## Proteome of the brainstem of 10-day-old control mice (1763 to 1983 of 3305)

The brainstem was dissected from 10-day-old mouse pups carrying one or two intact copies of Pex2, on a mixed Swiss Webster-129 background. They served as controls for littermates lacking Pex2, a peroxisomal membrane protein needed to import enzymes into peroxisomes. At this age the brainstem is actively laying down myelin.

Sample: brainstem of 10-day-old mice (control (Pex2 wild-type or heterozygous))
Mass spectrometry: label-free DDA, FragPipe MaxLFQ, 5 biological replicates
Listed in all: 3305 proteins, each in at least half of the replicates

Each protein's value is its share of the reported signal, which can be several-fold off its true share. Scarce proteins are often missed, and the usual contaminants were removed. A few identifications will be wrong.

| rank | gene | name | share (ppm) | detected in |
| --- | --- | --- | --- | --- |
| 1763 | Tmem263 | Transmembrane protein 263 | 60 | 5/5 |
| 1764 | Itsn1 | Intersectin-1 | 60 | 5/5 |
| 1765 | Csk | Tyrosine-protein kinase CSK | 60 | 5/5 |
| 1766 | Abhd10 | Palmitoyl-protein thioesterase ABHD10, mitochondrial | 60 | 5/5 |
| 1767 | Tpm4 | Tropomyosin alpha-4 chain | 60 | 5/5 |
| 1768 | Srgap2 | SLIT-ROBO Rho GTPase-activating protein 2 | 60 | 5/5 |
| 1769 | Nudt5 | ADP-sugar pyrophosphatase | 60 | 5/5 |
| 1770 | Snrnp200 | U5 small nuclear ribonucleoprotein 200 kDa helicase | 60 | 5/5 |
| 1771 | Agpat1 | 1-acyl-sn-glycerol-3-phosphate acyltransferase alpha | 60 | 5/5 |
| 1772 | Scn2a | Sodium channel protein type 2 subunit alpha | 60 | 5/5 |
| 1773 | Cyp46a1 | Cholesterol 24-hydroxylase | 59 | 5/5 |
| 1774 | Dbt | Lipoamide acyltransferase component of branched-chain alpha-keto acid dehydrogenase complex, mitochondrial | 59 | 5/5 |
| 1775 | Twf2 | Twinfilin-2 | 59 | 5/5 |
| 1776 | Rcn1 | Reticulocalbin-1 | 59 | 5/5 |
| 1777 | Septin4 | Septin-4 | 59 | 5/5 |
| 1778 | Rbfox1 | RNA binding protein fox-1 homolog 1 | 59 | 5/5 |
| 1779 | Luc7l2 | Putative RNA-binding protein Luc7-like 2 | 59 | 5/5 |
| 1780 | Dip2b | Disco-interacting protein 2 homolog B | 59 | 5/5 |
| 1781 | Pik3c3 | Phosphatidylinositol 3-kinase catalytic subunit type 3 | 59 | 4/5 |
| 1782 | Trnt1 | CCA tRNA nucleotidyltransferase 1, mitochondrial | 59 | 5/5 |
| 1783 | Ist1 | IST1 homolog | 59 | 5/5 |
| 1784 | Prkcg | Protein kinase C gamma type | 59 | 5/5 |
| 1785 | Sypl1 | Synaptophysin-like protein 1 | 59 | 4/5 |
| 1786 | Ogt | UDP-N-acetylglucosamine--peptide N-acetylglucosaminyltransferase 110 kDa subunit | 59 | 5/5 |
| 1787 | Ccdc85a | Coiled-coil domain-containing protein 85A | 59 | 4/5 |
| 1788 | Ptprs | Receptor-type tyrosine-protein phosphatase S | 59 | 5/5 |
| 1789 | C3 | Complement C3 | 59 | 5/5 |
| 1790 | Map2k2 | Dual specificity mitogen-activated protein kinase kinase 2 | 59 | 5/5 |
| 1791 | Appl1 | DCC-interacting protein 13-alpha | 59 | 5/5 |
| 1792 | Rmdn3 | Regulator of microtubule dynamics protein 3 | 59 | 5/5 |
| 1793 | Pitpnc1 | Cytoplasmic phosphatidylinositol transfer protein 1 | 59 | 5/5 |
| 1794 | Oxsr1 | Serine/threonine-protein kinase OSR1 | 59 | 5/5 |
| 1795 | Me3 | NADP-dependent malic enzyme, mitochondrial | 59 | 5/5 |
| 1796 | Pdk3 | [Pyruvate dehydrogenase (acetyl-transferring)] kinase isozyme 3, mitochondrial | 59 | 5/5 |
| 1797 | Atxn10 | Ataxin-10 | 59 | 5/5 |
| 1798 | Arhgef7 | Rho guanine nucleotide exchange factor 7 | 59 | 5/5 |
| 1799 | Ppm1g | Protein phosphatase 1G | 59 | 5/5 |
| 1800 | Ampd3 | AMP deaminase 3 | 58 | 5/5 |
| 1801 | Ap1s2 | AP-1 complex subunit sigma-2 | 58 | 5/5 |
| 1802 | Pten | Phosphatidylinositol 3,4,5-trisphosphate 3-phosphatase and dual-specificity protein phosphatase PTEN | 58 | 3/5 |
| 1803 | Me2 | NAD-dependent malic enzyme, mitochondrial | 58 | 5/5 |
| 1804 | Tm9sf2 | Transmembrane 9 superfamily member 2 | 58 | 5/5 |
| 1805 | Pgm3 | Phosphoacetylglucosamine mutase | 58 | 5/5 |
| 1806 | Slc4a10 | Sodium-driven chloride bicarbonate exchanger | 58 | 5/5 |
| 1807 | Arfgef1 | Brefeldin A-inhibited guanine nucleotide-exchange protein 1 | 58 | 5/5 |
| 1808 | Gde1 | Glycerophosphodiester phosphodiesterase 1 | 58 | 5/5 |
| 1809 | Eif1 | Eukaryotic translation initiation factor 1 | 58 | 5/5 |
| 1810 | Plxnb1 | Plexin-B1 | 58 | 5/5 |
| 1811 | Crym | Ketimine reductase mu-crystallin | 58 | 5/5 |
| 1812 | Bphl | Serine hydrolase BPHL | 58 | 4/5 |
| 1813 | Msi2 | RNA-binding protein Musashi homolog 2 | 58 | 5/5 |
| 1814 | Slirp | SRA stem-loop-interacting RNA-binding protein, mitochondrial | 58 | 5/5 |
| 1815 | Cops3 | COP9 signalosome complex subunit 3 | 58 | 5/5 |
| 1816 | Mthfd1l | Monofunctional C1-tetrahydrofolate synthase, mitochondrial | 58 | 5/5 |
| 1817 | Pip5k1c | Phosphatidylinositol 4-phosphate 5-kinase type-1 gamma | 58 | 5/5 |
| 1818 | Fxyd6 | FXYD domain-containing ion transport regulator 6 | 58 | 5/5 |
| 1819 | Sbds | Ribosome maturation protein SBDS | 58 | 5/5 |
| 1820 | Frmd8 | FERM domain-containing protein 8 | 58 | 4/5 |
| 1821 | Ado | 2-aminoethanethiol dioxygenase | 57 | 5/5 |
| 1822 | Ddx19a | ATP-dependent RNA helicase DDX19A | 57 | 5/5 |
| 1823 | Gpt2 | Alanine aminotransferase 2 | 57 | 5/5 |
| 1824 | Agps | Alkyldihydroxyacetonephosphate synthase, peroxisomal | 57 | 5/5 |
| 1825 | Map7d2 | MAP7 domain-containing protein 2 | 57 | 5/5 |
| 1826 | Atp6v0d1 | V-type proton ATPase subunit d 1 | 57 | 5/5 |
| 1827 | Usp7 | Ubiquitin carboxyl-terminal hydrolase 7 | 57 | 5/5 |
| 1828 | Gorasp2 | Golgi reassembly-stacking protein 2 | 57 | 5/5 |
| 1829 | Cyria | CYFIP-related Rac1 interactor A | 57 | 5/5 |
| 1830 | Ddah2 | Putative hydrolase DDAH2 | 57 | 5/5 |
| 1831 | Bag6 | Large proline-rich protein BAG6 | 57 | 5/5 |
| 1832 | Rabgap1 | Rab GTPase-activating protein 1 | 57 | 5/5 |
| 1833 | Slc39a7 | Zinc transporter SLC39A7 | 57 | 5/5 |
| 1834 | Bpnt2 | Golgi-resident adenosine 3',5'-bisphosphate 3'-phosphatase | 57 | 5/5 |
| 1835 | Mta2 | Metastasis-associated protein MTA2 | 57 | 5/5 |
| 1836 | Sik3 | Serine/threonine-protein kinase SIK3 | 57 | 5/5 |
| 1837 | Rangap1 | Ran GTPase-activating protein 1 | 57 | 5/5 |
| 1838 | Slc4a1 | Band 3 anion transport protein | 57 | 5/5 |
| 1839 | Psmd9 | 26S proteasome non-ATPase regulatory subunit 9 | 57 | 5/5 |
| 1840 | Nebl | LIM zinc-binding domain-containing Nebulette | 57 | 5/5 |
| 1841 | Apba1 | Amyloid-beta A4 precursor protein-binding family A member 1 | 57 | 5/5 |
| 1842 | Ech1 | Delta(3,5)-Delta(2,4)-dienoyl-CoA isomerase, mitochondrial | 56 | 5/5 |
| 1843 | Snx5 | Sorting nexin-5 | 56 | 5/5 |
| 1844 | Srprb | Signal recognition particle receptor subunit beta | 56 | 5/5 |
| 1845 | Srpk2 | SRSF protein kinase 2 | 56 | 5/5 |
| 1846 | Ppa2 | Inorganic pyrophosphatase 2, mitochondrial | 56 | 5/5 |
| 1847 | Huwe1 | E3 ubiquitin-protein ligase HUWE1 | 56 | 5/5 |
| 1848 | Ptgr3 | Prostaglandin reductase-3 | 56 | 5/5 |
| 1849 | Tiprl | TIP41-like protein | 56 | 5/5 |
| 1850 | Pigt | GPI-anchor transamidase component PIGT | 56 | 5/5 |
| 1851 | Kiaa0513 | Uncharacterized protein KIAA0513 | 56 | 5/5 |
| 1852 | Ces1c | Carboxylesterase 1C | 56 | 5/5 |
| 1853 | Nploc4 | Nuclear protein localization protein 4 homolog | 56 | 5/5 |
| 1854 | Nrdc | Nardilysin | 56 | 5/5 |
| 1855 | Npl | N-acetylneuraminate lyase | 56 | 5/5 |
| 1856 | Gtf2f1 | General transcription factor IIF subunit 1 | 56 | 3/5 |
| 1857 | Timm23 | Mitochondrial import inner membrane translocase subunit Tim23 | 56 | 5/5 |
| 1858 | Srrm2 | Serine/arginine repetitive matrix protein 2 | 56 | 5/5 |
| 1859 | Hexb | Beta-hexosaminidase subunit beta | 56 | 5/5 |
| 1860 | Hook3 | Protein Hook homolog 3 | 56 | 5/5 |
| 1861 | Ly6h | Lymphocyte antigen 6H | 56 | 4/5 |
| 1862 | Ablim2 | Actin-binding LIM protein 2 | 56 | 5/5 |
| 1863 | Acad8 | Isobutyryl-CoA dehydrogenase, mitochondrial | 56 | 5/5 |
| 1864 | Ncstn | Nicastrin | 56 | 5/5 |
| 1865 | Acadsb | Short/branched chain specific acyl-CoA dehydrogenase, mitochondrial | 56 | 5/5 |
| 1866 | Faf2 | FAS-associated factor 2 | 56 | 5/5 |
| 1867 | Tmed2 | Transmembrane emp24 domain-containing protein 2 | 56 | 5/5 |
| 1868 | Trappc3 | Trafficking protein particle complex subunit 3 | 56 | 5/5 |
| 1869 | Elp1 | Elongator complex protein 1 | 55 | 5/5 |
| 1870 | Eftud2 | 116 kDa U5 small nuclear ribonucleoprotein component | 55 | 5/5 |
| 1871 | Ppp1r21 | Protein phosphatase 1 regulatory subunit 21 | 55 | 5/5 |
| 1872 | Slc9a7 | Sodium/hydrogen exchanger 7 | 55 | 5/5 |
| 1873 | Ttll12 | Tubulin--tyrosine ligase-like protein 12 | 55 | 5/5 |
| 1874 | Snrpa1 | U2 small nuclear ribonucleoprotein A' | 55 | 5/5 |
| 1875 | Pmpca | Mitochondrial-processing peptidase subunit alpha | 55 | 5/5 |
| 1876 | Pacsin2 | Protein kinase C and casein kinase substrate in neurons protein 2 | 55 | 5/5 |
| 1877 | Selenbp1 | Methanethiol oxidase | 55 | 5/5 |
| 1878 | Sarnp | SAP domain-containing ribonucleoprotein | 55 | 5/5 |
| 1879 | Lgalsl | Galectin-related protein | 55 | 5/5 |
| 1880 | Nae1 | NEDD8-activating enzyme E1 regulatory subunit | 55 | 5/5 |
| 1881 | Nmral1 | NmrA-like family domain-containing protein 1 | 55 | 5/5 |
| 1882 | Sbf1 | Myotubularin-related protein 5 | 55 | 5/5 |
| 1883 | Pabpn1 | Polyadenylate-binding protein 2 | 55 | 5/5 |
| 1884 | Spr | Sepiapterin reductase | 55 | 5/5 |
| 1885 | Clvs1 | Clavesin-1 | 55 | 5/5 |
| 1886 | Impdh2 | Inosine-5'-monophosphate dehydrogenase 2 | 54 | 5/5 |
| 1887 | Slc8a2 | Sodium/calcium exchanger 2 | 54 | 5/5 |
| 1888 | Top1 | DNA topoisomerase 1 | 54 | 5/5 |
| 1889 | Top2b | DNA topoisomerase 2-beta | 54 | 5/5 |
| 1890 | Plppr3 | Phospholipid phosphatase-related protein type 3 | 54 | 5/5 |
| 1891 | Mras | Ras-related protein M-Ras | 54 | 5/5 |
| 1892 | Mgst1 | Microsomal glutathione S-transferase 1 | 54 | 5/5 |
| 1893 | Hapln1 | Hyaluronan and proteoglycan link protein 1 | 54 | 5/5 |
| 1894 | Cops7a | COP9 signalosome complex subunit 7a | 53 | 5/5 |
| 1895 | Uba3 | NEDD8-activating enzyme E1 catalytic subunit | 53 | 5/5 |
| 1896 | Ndufs8 | NADH dehydrogenase [ubiquinone] iron-sulfur protein 8, mitochondrial | 53 | 5/5 |
| 1897 | Nf1 | Neurofibromin | 53 | 5/5 |
| 1898 | Afdn | Afadin | 53 | 5/5 |
| 1899 | Lgi3 | Leucine-rich repeat LGI family member 3 | 53 | 5/5 |
| 1900 | Mark2 | Serine/threonine-protein kinase MARK2 | 53 | 5/5 |
| 1901 | Gmppb | Mannose-1-phosphate guanylyltransferase catalytic subunit beta | 53 | 5/5 |
| 1902 | Afg3l2 | Mitochondrial inner membrane m-AAA protease component AFG3L2 | 53 | 5/5 |
| 1903 | Scg2 | Secretogranin-2 | 53 | 5/5 |
| 1904 | Kcna1 | Potassium voltage-gated channel subfamily A member 1 | 53 | 5/5 |
| 1905 | Prkar1b | cAMP-dependent protein kinase type I-beta regulatory subunit | 53 | 5/5 |
| 1906 | Kif3b | Kinesin-like protein KIF3B | 53 | 5/5 |
| 1907 | Cbx5 | Chromobox protein homolog 5 | 53 | 5/5 |
| 1908 | Evl | Ena/VASP-like protein | 53 | 5/5 |
| 1909 | Ipo9 | Importin-9 | 53 | 5/5 |
| 1910 | Txndc12 | Thioredoxin domain-containing protein 12 | 53 | 5/5 |
| 1911 | Gfpt1 | Glutamine--fructose-6-phosphate aminotransferase [isomerizing] 1 | 53 | 5/5 |
| 1912 | Ppm1e | Protein phosphatase 1E | 53 | 5/5 |
| 1913 | Cul1 | Cullin-1 | 53 | 5/5 |
| 1914 | Syt12 | Synaptotagmin-12 | 53 | 5/5 |
| 1915 | Dap3 | Small ribosomal subunit protein mS29 | 53 | 5/5 |
| 1916 | Pmpcb | Mitochondrial-processing peptidase subunit beta | 53 | 5/5 |
| 1917 | Clpx | ATP-dependent clpX-like chaperone, mitochondrial | 53 | 5/5 |
| 1918 | Tusc3 | Dolichyl-diphosphooligosaccharide--protein glycosyltransferase subunit TUSC3 | 52 | 5/5 |
| 1919 | Cox5a | Cytochrome c oxidase subunit 5A, mitochondrial | 52 | 5/5 |
| 1920 | Ubqln2 | Ubiquilin-2 | 52 | 5/5 |
| 1921 | Asph | Aspartyl/asparaginyl beta-hydroxylase | 52 | 5/5 |
| 1922 | Abhd3 | Phospholipase ABHD3 | 52 | 5/5 |
| 1923 | Fnbp1 | Formin-binding protein 1 | 52 | 5/5 |
| 1924 | Lsm8 | U6 snRNA-associated Sm-like protein LSm8 | 52 | 4/5 |
| 1925 | Slc30a9 | Proton-coupled zinc antiporter SLC30A9, mitochondrial | 52 | 5/5 |
| 1926 | Dcps | m7GpppX diphosphatase | 52 | 5/5 |
| 1927 | Mrpl28 | Large ribosomal subunit protein bL28m | 52 | 5/5 |
| 1928 | Eipr1 | EARP and GARP complex-interacting protein 1 | 52 | 5/5 |
| 1929 | Fam169a | Soluble lamin-associated protein of 75 kDa | 52 | 5/5 |
| 1930 | Wasl | Actin nucleation-promoting factor WASL | 52 | 5/5 |
| 1931 | Rbm22 | Pre-mRNA-splicing factor RBM22 | 52 | 3/5 |
| 1932 | Prdx4 | Peroxiredoxin-4 | 52 | 5/5 |
| 1933 | Slc27a1 | Long-chain fatty acid transport protein 1 | 52 | 5/5 |
| 1934 | Slc22a17 | Solute carrier family 22 member 17 | 52 | 5/5 |
| 1935 | Arhgap35 | Rho GTPase-activating protein 35 | 52 | 5/5 |
| 1936 | Appl2 | DCC-interacting protein 13-beta | 52 | 5/5 |
| 1937 | Cisd2 | CDGSH iron-sulfur domain-containing protein 2 | 52 | 5/5 |
| 1938 | Eif4g3 | Eukaryotic translation initiation factor 4 gamma 3 | 52 | 5/5 |
| 1939 | Ppp1r2 | Protein phosphatase inhibitor 2 | 52 | 5/5 |
| 1940 | Emc3 | ER membrane protein complex subunit 3 | 52 | 5/5 |
| 1941 | Relch | RAB11-binding protein RELCH | 51 | 5/5 |
| 1942 | Grk2 | Beta-adrenergic receptor kinase 1 | 51 | 5/5 |
| 1943 | H2ax | Histone H2AX | 51 | 5/5 |
| 1944 | Raly | RNA-binding protein Raly | 51 | 5/5 |
| 1945 | Ecpas | Proteasome adapter and scaffold protein ECM29 | 51 | 5/5 |
| 1946 | Gnb4 | Guanine nucleotide-binding protein subunit beta-4 | 51 | 5/5 |
| 1947 | Vta1 | Vacuolar protein sorting-associated protein VTA1 homolog | 51 | 5/5 |
| 1948 | Rsu1 | Ras suppressor protein 1 | 51 | 5/5 |
| 1949 | Dlg1 | Disks large homolog 1 | 51 | 5/5 |
| 1950 | Gipc1 | PDZ domain-containing protein GIPC1 | 51 | 5/5 |
| 1951 | Dmwd | Dystrophia myotonica WD repeat-containing protein | 51 | 4/5 |
| 1952 | Map4k5 | Mitogen-activated protein kinase kinase kinase kinase 5 | 51 | 5/5 |
| 1953 | Fam120c | Constitutive coactivator of PPAR-gamma-like protein 2 | 51 | 5/5 |
| 1954 | Htra2 | Serine protease HTRA2, mitochondrial | 51 | 5/5 |
| 1955 | Sri | Sorcin | 51 | 5/5 |
| 1956 | Csnk2a2 | Casein kinase II subunit alpha' | 51 | 5/5 |
| 1957 | Sez6l2 | Seizure 6-like protein 2 | 51 | 5/5 |
| 1958 | Cdc42bpb | Serine/threonine-protein kinase MRCK beta | 51 | 5/5 |
| 1959 | Mrps33 | Small ribosomal subunit protein mS33 | 51 | 5/5 |
| 1960 | Map1s | Microtubule-associated protein 1S | 51 | 5/5 |
| 1961 | Grpel1 | GrpE protein homolog 1, mitochondrial | 51 | 5/5 |
| 1962 | Gatd1 | Glutamine amidotransferase-like class 1 domain-containing protein 1 | 51 | 5/5 |
| 1963 | Jpt2 | Jupiter microtubule associated homolog 2 | 51 | 5/5 |
| 1964 | Aspa | Aspartoacylase | 51 | 5/5 |
| 1965 | Eif3f | Eukaryotic translation initiation factor 3 subunit F | 51 | 5/5 |
| 1966 | Ppp1r1a | Protein phosphatase 1 regulatory subunit 1A | 51 | 5/5 |
| 1967 | Dlg3 | Disks large homolog 3 | 50 | 5/5 |
| 1968 | Plcxd3 | PI-PLC X domain-containing protein 3 | 50 | 5/5 |
| 1969 | Mlf2 | Myeloid leukemia factor 2 | 50 | 5/5 |
| 1970 | Sirpa | Tyrosine-protein phosphatase non-receptor type substrate 1 | 50 | 5/5 |
| 1971 | Dlg4 | Disks large homolog 4 | 50 | 5/5 |
| 1972 | Padi2 | Protein-arginine deiminase type-2 | 50 | 5/5 |
| 1973 | Clybl | Citramalyl-CoA lyase, mitochondrial | 50 | 5/5 |
| 1974 | Cpeb2 | Cytoplasmic polyadenylation element-binding protein 2 | 50 | 5/5 |
| 1975 | Vmp1 | Vacuole membrane protein 1 | 50 | 5/5 |
| 1976 | Tns3 | Tensin-3 | 50 | 5/5 |
| 1977 | Aplp1 | Amyloid beta precursor like protein 1 | 49 | 5/5 |
| 1978 | Clcn4 | H(+)/Cl(-) exchange transporter 4 | 49 | 5/5 |
| 1979 | Stk24 | Serine/threonine-protein kinase 24 | 49 | 5/5 |
| 1980 | Fnta | Protein farnesyltransferase/geranylgeranyltransferase type-1 subunit alpha | 49 | 5/5 |
| 1981 | Nectin1 | Nectin-1 | 49 | 5/5 |
| 1982 | Gopc | Golgi-associated PDZ and coiled-coil motif-containing protein | 49 | 5/5 |
| 1983 | Snx4 | Sorting nexin-4 | 49 | 5/5 |